== Homo sapiens EIF5A2 – Eukaryotic translation initiation factor 5A-2 ==

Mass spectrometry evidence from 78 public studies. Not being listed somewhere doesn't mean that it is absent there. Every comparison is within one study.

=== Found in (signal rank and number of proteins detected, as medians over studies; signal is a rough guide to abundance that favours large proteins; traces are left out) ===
- ACH-3P cells; rank 68 of 2600 (1 study)
- Caki-1 cells; rank 160 of 2200 (1 study)
- 786-O cells; rank 210 of 1600 (1 study)
- OCI cells; rank 280 of 2900 (1 study)
- C-33 A cells; rank 280 of 1400 (1 study)
- ventricular zone; rank 470 of 2600 (1 study)
- cortical plate; rank 470 of 2600 (1 study)
- SiHa cells; rank 410 of 1400 (1 study)
- spleen; rank 1000 of 3200 (1 study)
- MCF7-TR cells; rank 1000 of 3100 (1 study)
- iPSC-derived neural stem cells (Homo sapiens with Zika virus); rank 810 of 1500 (1 study)
- iPSC-derived neural stem cells (Homo sapiens with Dengue virus); rank 830 of 1500 (1 study)
- iPSC-derived neural stem cells; rank 840 of 1500 (1 study)
- MO3.13 cells; rank 1100 of 1700 (1 study)
- heart left ventricle; rank 1300 of 2500 (1 study)
- lymphoma cell lines; rank 2900 of 9100 (1 study)
- Huh1 cells; rank 2500 of 5900 (2 studies, 560 to 4400)
- Purkinje cells; rank 2000 of 3400 (1 study)
- PANC-1 cells; rank 3100 of 8400 (3 studies, 2500 to 5100)
- substantia nigra; rank 2500 of 5200 (1 study)
- Hs 578T cells; rank 2700 of 5500 (1 study)
- cholangiocytes; rank 3300 of 7500 (1 study)
- differentiated neurons; rank 2200 of 3200 (1 study)
- SW480 cells; rank 3900 of 8800 (2 studies, 3800 to 4000)
- MCF7 cells; rank 3500 of 6900 (5 studies, 340 to 5600)
- KYSE-270 cells; rank 4000 of 8300 (1 study)
- BT-549 cells; rank 3800 of 7000 (1 study)
- MDA-MB-231 cells; rank 3900 of 7000 (5 studies, 3200 to 5700)
- BT-20 cells; rank 4500 of 8100 (1 study)
- sperm; rank 4100 of 6800 (2 studies, 2400 to 5800)
- SW1990 cells; rank 4400 of 7000 (1 study)
- Jurkat cells; rank 4300 of 6500 (3 studies, 230 to 4500)
- T47D cells; rank 4400 of 6900 (1 study)
- H460 cells; rank 4400 of 6500 (1 study)
- HT-1080 cells; rank 4500 of 6600 (2 studies, 3500 to 5400)
- pancreatic cancer cells; rank 4400 of 6300 (1 study)
- microglia; rank 4800 of 7200 (1 study)
- lung; rank 5300 of 8800 (1 study)
- HEK293 cells; rank 5100 of 8100 (4 studies, 1100 to 6200)
- hTERT RPE-1 cells; rank 4800 of 7100 (1 study)
- SW620 cells; rank 4800 of 7200 (1 study)
- SK-MEL-28 cells; rank 6000 of 11000 (1 study)
- melanoma; rank 5000 of 7300 (1 study)
- DLD-1 cells; rank 5700 of 9300 (2 studies)
- IMR-90 cells; rank 5600 of 8500 (1 study)
- colorectal tumor; rank 6200 of 10000 (1 study)
- COR-L24 cells; rank 5900 of 8500 (1 study)
- LS180 cells; rank 7200 of 11000 (1 study)
- MDA-MB-468 cells; rank 7500 of 11000 (1 study)

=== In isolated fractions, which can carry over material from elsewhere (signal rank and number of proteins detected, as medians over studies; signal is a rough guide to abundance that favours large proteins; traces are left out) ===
- fibroblasts, virions (human cytomegalovirus with Homo sapiens); rank 75 of 400 (1 study)
- NCCIT cells, membranes; rank 280 of 3400 (1 study)
- MDA-MB-231 cells, extracellular vesicles; rank 200 of 1600 (2 studies, 100 to 300)
- metastatic melanoma tissue, extracellular vesicles; rank 870 of 6000 (1 study)
- myotubes, culture medium; rank 680 of 2500 (1 study)

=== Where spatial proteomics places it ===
- cytosol, including cytoskeleton; NCI-H322 cells
- cytosol; HEK293 cells

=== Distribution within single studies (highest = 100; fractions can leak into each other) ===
- BT-20 cells 100, SUM149PT cells 79, MDA-MB-157 cells 78, HCC38 cells 69, down to HCC1419 cells 39
- KARPAS-45 cells 100, CCRF-CEM cells 68, CCRF-HSB-2 cells 67, MOLT-17 cells 66, down to COG-LL-394h cells 5
- KYSE-270 cells 100, COR-L24 cells 41, SU.86.86 cells 15
- PLC/PRF/5 cells 100, SNU-182 cells 47, SNU-387 cells 35, HuH-1 cells 29, down to Hep3B cells 13
- PLC/PRF/5 cells 100, SNU-182 cells 47, SNU-387 cells 35, HuH-1 cells 29, down to PH5CH-LTm cells 7

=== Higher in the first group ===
- shRPL3 with RPL3L expression vs parental RPL3-expressing cells, both with doxycycline for 8 days [human AC16 cardiomyocyte cell line cells]: 1.5× (n=3)
- 120 days of differentiation vs undifferentiated stem cells [human neocortex-derived neuroepithelial stem cell cultures]: 1.8× (n=2)
- 5 µM FRB44 vs untreated [patient-derived GNS166 glioma stem cells cultured as adherent neural stem cell cultures]: 1.8× (n=4)
- 5 µM FRB56 vs untreated [patient-derived GNS166 glioma stem cells cultured as adherent neural stem cell cultures]: 2× (n=4)
- NUP58 hypomorphic mutant clones vs empty vector control, both early passage [human HAP1 cells]: 1.4× (n=3)
- NCGC-6782 (1 µM, 24 h) vs DMSO [human HT-1080 cells]: 2.1× (n=4)
- Inflachromene (5 days) vs untreated [proliferative early-passage human IMR90 lung fibroblasts]: 1.8× (n=3)
- day 7 of neuronal induction vs undifferentiated iPSCs [human iPSC-derived cells carrying doxycycline-inducible NGN2, cultured feeder-free]: 3.2× (n=3)
- day 14 of neuronal induction vs undifferentiated iPSCs [human iPSC-derived cells carrying doxycycline-inducible NGN2, cultured feeder-free]: 3.1× (n=3)
- squamous cell carcinoma vs adenocarcinoma [early-stage non-small cell lung cancer tumours]: 1.4× (n=32)
- MEK inhibitor (72 h) vs DMSO [human high-grade serous ovarian cancer cells]: 2.3× (n=3)
- temozolomide for 6 days vs untreated [human U251 glioblastoma cells under continuous temozolomide treatment]: 1.9× (n=5)

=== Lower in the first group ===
- c9+FTLD-TDP vs healthy control [brain tissue from human donors]: 8.4× (n=10)
- STM METTL3 inhibitor vs DMSO [cultured human cells]: 1.6× (n=4)
- MG132 vs DMSO in cysteine-free medium [human HEK293T cells]: 1.6× (n=4)
- iPSC 201B7 vs parental dermal fibroblasts [human induced pluripotent stem cells 201B7 vs human dermal fibroblasts HDF1388 in culture]: quantified only in Fibroblasts (n=3)
- palbociclib (7 days) vs DMSO [serum-free culture medium of human MDA-MB-231 breast cancer cells]: 1.3× (n=3)
- radioresistant vs parental (radiosensitive) [human MDA-MB-231 triple-negative breast cancer cells]: 1.5× (n=3)
- PRLX-93936 (500 nM, 10 h) vs DMSO [human PANC-1 pancreatic cancer cells]: 1.9× (n=3)
- SW620 vs SW480 cells [human SW620 colorectal adenocarcinoma cells vs human SW480 colorectal adenocarcinoma cells]: 1.5× (n=3)

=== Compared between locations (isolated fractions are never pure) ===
- nucleus vs cytosol, resting cells [Homo sapiens CD4+ T cells]: 3.2× lower (n=3)
- membrane/organelle fraction vs cytosol, resting cells [Homo sapiens CD4+ T cells]: 1.9× lower (n=3)
- HepG2 cells vs PH5CH hepatocytes [Homo sapiens]: 1.9× lower (n=3)